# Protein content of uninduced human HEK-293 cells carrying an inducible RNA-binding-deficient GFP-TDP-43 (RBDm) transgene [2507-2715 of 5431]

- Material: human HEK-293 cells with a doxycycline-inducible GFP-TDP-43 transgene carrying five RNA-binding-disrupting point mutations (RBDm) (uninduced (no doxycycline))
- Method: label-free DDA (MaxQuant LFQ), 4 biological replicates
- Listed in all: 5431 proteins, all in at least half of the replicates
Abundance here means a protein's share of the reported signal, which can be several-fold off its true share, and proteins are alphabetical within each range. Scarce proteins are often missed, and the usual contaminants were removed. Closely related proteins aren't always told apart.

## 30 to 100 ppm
- ABCB6 [Q9NP58]
- ABCC4 [O15439]
- ACOT9 [Q9Y305]
- ACOX1 [Q15067]
- ACSL4 [O60488]
- ACSS1 [Q9NUB1]
- ADRM1 [Q16186]
- AKAP9 [Q99996]
- AKT1S1 [Q96B36]
- ALCAM [Q13740]
- ALG5 [Q9Y673]
- ANAPC1 [Q9H1A4]
- ANKZF1 [Q9H8Y5]
- ANLN [Q9NQW6]
- APP [P05067]
- AQR [O60306]
- ARHGAP5 [Q13017]
- BAG5 [Q9UL15]
- BIRC6 [Q9NR09]
- BRD3 [Q15059]
- BRI3BP [Q8WY22]
- CAB39 [Q9Y376]
- CBFB [Q13951]
- CCDC134 [Q9H6E4]
- CCDC22 [O60826]
- CCDC43 [Q96MW1]
- CCDC97 [Q96F63]
- CDCA8 [Q53HL2]
- CDKN2AIP [Q9NXV6]
- CEP131 [Q9UPN4]
- CHMP2B [Q9UQN3]
- CIP2A [Q8TCG1]
- CLPTM1 [O96005]
- CMSS1 [Q9BQ75]
- CMTR1 [Q8N1G2]
- COMMD8 [Q9NX08]
- CORO1B [Q9BR76]
- CRK [P46108]
- CRYZL1 [O95825]
- CTCF [P49711]
- CUL5 [Q93034]
- CYRIB [Q9NUQ9]
- DBT [P11182]
- DNAJC19 [Q96DA6]
- DNAJC21 [Q5F1R6]
- DOHH [Q9BU89]
- DRG2 [P55039]
- EIF2B2 [P49770]
- EIF4A2 [Q14240]
- EMC2 [Q15006]
- EMC8 [O43402]
- EPCAM [P16422]
- EPHA2 [P29317]
- EPN1 [Q9Y6I3]
- ERLIN1 [O75477]
- ESPL1 [Q14674]
- FASTKD2 [Q9NYY8]
- FLAD1 [Q8NFF5]
- FNBP1 [Q96RU3]
- GAA [P10253]
- GEMIN4 [P57678]
- GIT1 [Q9Y2X7]
- GLB1 [P16278]
- GLG1 [Q92896]
- GMDS [O60547]
- GMPPA [Q96IJ6]
- GMPPB [Q9Y5P6]
- GNL1 [P36915]
- GPT2 [Q8TD30]
- GUK1 [Q16774]
- HLA-C [P10321]
- HNRNPLL [Q8WVV9]
- HSPBP1 [Q9NZL4]
- IFIT5 [Q13325]
- INTS14 [Q96SY0]
- KGD4 [P82909]
- KIAA2013 [Q8IYS2]
- KIN [O60870]
- LARS2 [Q15031]
- LPP [Q93052]
- LZTFL1 [Q9NQ48]
- M6PR [P20645]
- MAD2L1 [Q13257]
- MAP2K2 [P36507]
- MAP2K4 [P45985]
- MAP7D3 [Q8IWC1]
- MCRIP1 [C9JLW8]
- MED1 [Q15648]
- MED29 [Q9NX70]
- MEMO1 [Q9Y316]
- MKLN1 [Q9UL63]
- MMAB [Q96EY8]
- MMS19 [Q96T76]
- MORC3 [Q14149]
- MPG [P29372]
- MPHOSPH6 [Q99547]
- MRFAP1 [Q9Y605]
- MRPL53 [Q96EL3]
- MRPL58 [Q14197]
- MSH3 [P20585]
- MTRR [Q9UBK8]
- NCOR1 [O75376]
- NCSTN [Q92542]
- NDUFS2 [O75306]
- NFU1 [Q9UMS0]
- NIBAN2 [Q96TA1]
- NIF3L1 [Q9GZT8]
- NMD3 [Q96D46]
- NSRP1 [Q9H0G5]
- NUDCD1 [Q96RS6]
- NUDT4B/NUDT4 [A0A024RBG1]
- NUF2 [Q9BZD4]
- NUP160 [Q12769]
- ORC3 [Q9UBD5]
- OSBPL9 [Q96SU4]
- OXA1L [Q15070]
- P4HA2 [O15460]
- PACSIN3 [Q9UKS6]
- PCF11 [O94913]
- PEX1 [O43933]
- PFDN4 [Q9NQP4]
- PITPNA [Q00169]
- PLOD2 [O00469]
- POLR1G [O15446]
- PON2 [Q15165]
- PPFIA1 [Q13136]
- PPP1R10 [Q96QC0]
- PPP1R9B [Q96SB3]
- PRC1 [O43663]
- PRCP [P42785]
- PRPSAP1 [Q14558]
- PSMG1 [O95456]
- PURA [Q00577]
- RBM12B [Q8IXT5]
- RHOG [P84095]
- RING1 [Q06587]
- RIOK1 [Q9BRS2]
- RMDN3 [Q96TC7]
- RNF113A [O15541]
- RRP7A [Q9Y3A4]
- RSU1 [Q15404]
- SCARB1 [Q8WTV0]
- SCRN3 [Q0VDG4]
- SEC62 [Q99442]
- SETD3 [Q86TU7]
- SIRT1 [Q96EB6]
- SKP2 [Q13309]
- SLC25A22 [Q9H936]
- SLMAP [Q14BN4]
- SLTM [Q9NWH9]
- SMPD4 [Q9NXE4]
- SOAT1 [P35610]
- SPCS3 [P61009]
- SSU72 [Q9NP77]
- STK4 [Q13043]
- STRN4 [Q9NRL3]
- STX4 [Q12846]
- STX8 [Q9UNK0]
- SUMO3 [P55854]
- SURF2 [Q15527]
- SYNE2 [Q8WXH0]
- SYNJ2BP [P57105]
- TBC1D13 [Q9NVG8]
- THUMPD1 [Q9NXG2]
- TIMM8A [O60220]
- TM9SF4 [Q92544]
- TMEM214 [Q6NUQ4]
- TOMM20 [Q15388]
- TP53BP2 [Q13625]
- TPM2 [P07951]
- TRMT5 [Q32P41]
- TRPS1 [Q9UHF7]
- TSR2 [Q969E8]
- TUBB4A [P04350]
- TXNRD2 [Q9NNW7]
- UBFD1 [O14562]
- UNC119B [A6NIH7]
- UPF2 [Q9HAU5]
- UQCRQ [O14949]
- USP47 [Q96K76]
- UTP4 [Q969X6]
- VPS25 [Q9BRG1]
- VPS45 [Q9NRW7]
- WIZ [O95785]
- XPOT [O43592]
- YES1 [P07947]
- ZFYVE16 [Q7Z3T8]
- ZNRD2 [O60232]

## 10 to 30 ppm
- ALDH6A1 [Q02252]
- ARMT1 [Q9H993]
- CHLSN [Q9BRJ6]
- DYNC2H1 [Q8NCM8]
- EHMT1 [Q9H9B1]
- EXOC5 [O00471]
- FLOT1 [O75955]
- GIPC1 [O14908]
- KLC4 [Q9NSK0]
- LRRC57 [Q8N9N7]
- MGA [Q8IWI9]
- MGMT [P16455]
- NCAPD3 [P42695]
- PIGS [Q96S52]
- PLBD2 [Q8NHP8]
- PLXNB2 [O15031]
- PMF1 [Q6P1K2]
- PRKRA [O75569]
- SCD [O00767]
- SPTLC1 [O15269]
- UQCRH [P07919]